# Glutamine--tRNA ligase (glnS), Escherichia coli

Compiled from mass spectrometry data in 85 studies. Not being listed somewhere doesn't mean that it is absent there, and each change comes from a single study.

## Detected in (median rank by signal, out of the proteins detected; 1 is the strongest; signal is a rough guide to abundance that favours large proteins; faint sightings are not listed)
- cultured cells (Escherichia coli with Escherichia virus T7) [#190 of 2700 (1 study)]
- cultured cells (Escherichia coli with Piromyces finnis) [#180 of 1600 (1 study)]
- adhered cells [#180 of 1000 (1 study)]
- cultured cells [#250 of 1600 (71 studies, middle half 180 to 310)]
- cultured cells (Escherichia coli with Eggerthella lenta) [#250 of 1300 (1 study)]
- biofilm [#440 of 2100 (2 studies, 400 to 480)]
- cultured cells (Escherichia coli with Escherichia phage hildybeyeler) [#500 of 2400 (1 study)]
- SNU-C5 cells (Homo sapiens with Escherichia coli) [#4900 of 9100 (1 study)]

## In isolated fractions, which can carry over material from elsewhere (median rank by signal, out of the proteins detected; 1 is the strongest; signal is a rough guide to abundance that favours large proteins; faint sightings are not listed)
- culture medium (Escherichia phage lambda with Escherichia coli) [#73 of 1500 (1 study)]
- cultured cells, OOPS interphase [#88 of 1100 (1 study)]
- cultured cells, 30S ribosomal particles [#150 of 1000 (1 study)]
- cultured cells, 20S particles [#160 of 1100 (1 study)]
- cultured cells, membrane vesicles, gradient fraction 2 [#160 of 760 (1 study)]
- cultured cells, soluble fraction [#290 of 2100 (1 study)]
- cultured cells, insoluble fraction [#350 of 1600 (2 studies, 100 to 600)]
- cultured cells, inclusion bodies [#340 of 1100 (1 study)]
- cultured cells, membrane vesicles, gradient fraction 11 [#520 of 1900 (1 study)]

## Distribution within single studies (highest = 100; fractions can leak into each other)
- fractions of cultured cells: membrane vesicles, gradient fraction 2 100, membrane vesicles, gradient fraction 11 53, membrane vesicles, gradient fraction 3 42, membrane vesicles, gradient fraction 10 39, down to membrane vesicles, gradient fraction 4 24

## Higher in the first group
- OOPS interphase (protein-RNA adducts) from UV-cross-linked Escherichia coli K-12 DH5α cells grown in M9LB medium; early stationary phase vs exponential phase: 1.5x (n=3)
- human SNU-C5 colorectal cancer cells; EPEC-0 infection (2 h) vs uninfected: 11x (n=2)
- human SNU-C5 colorectal cancer cells; EPEC-1 infection (2 h) vs uninfected: 59x (n=2)
- human SNU-C5 colorectal cancer cells; EPEC-2 infection (2 h) vs uninfected: 48x (n=2)
- human SNU-C5 colorectal cancer cells; EPEC-1 TirAA infection (2 h) vs uninfected: 71x (n=2)

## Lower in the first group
- Escherichia coli K-12 MG1655 cells; L31 deletion vs wild type: 1.5x (n=3)
- uropathogenic Escherichia coli CFT073 cells grown in MOPS glucose minimal medium; fur ryhB double deletion vs wild type, anaerobic growth: 1.5x (n=3)
- formatotrophic engineered Escherichia coli strains carrying a mevalonate pathway plasmid, grown on formate and glucose; K4M-derived strains (cnFDH) vs K4e parent (psFDH), during mevalonate production: 1.8x (n=4)
- engineered formatotrophic Escherichia coli K4 strains carrying the mevalonate pathway plasmid; K4M* strain vs K4e parental strain, during mevalonate production: 1.6x (n=4)
- engineered formatotrophic Escherichia coli K4 strains carrying the mevalonate pathway plasmid; evolved K4Me1 vs K4e parental strain, during mevalonate production: 1.9x (n=4)
- engineered formatotrophic Escherichia coli K4 strains carrying the mevalonate pathway plasmid; evolved K4Me2 vs K4e parental strain, during mevalonate production: 2x (n=4)

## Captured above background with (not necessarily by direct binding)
- streptavidin pull-downs from wild-type Escherichia coli cell lysate; Ap3A photoaffinity probe with UV vs beads only: 9.6x (n=3)
- streptavidin pull-downs from wild-type Escherichia coli cell lysate; Ap3A photoaffinity probe vs control compound con-1: 12x (n=3)
- streptavidin pull-downs from wild-type Escherichia coli cell lysate; Ap3A photoaffinity probe with UV vs without UV: 5.7x (n=3)
- photoaffinity probe streptavidin pull-downs from Escherichia coli K-12 lysate; phosphohistidine analog probe pull-down vs methyl control probe pull-down: 3.6x (n=3)

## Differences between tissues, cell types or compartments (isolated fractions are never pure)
- Escherichia coli K-12 MG1655 cells grown in LB to early stationary phase; Tris/Triton X-100-soluble fraction vs Tris-soluble fraction: quantified only in Tris-soluble (n=3)
- Escherichia coli cultured cells; outer membrane vesicles vs parent whole bacteria: 8.9x lower (n=3)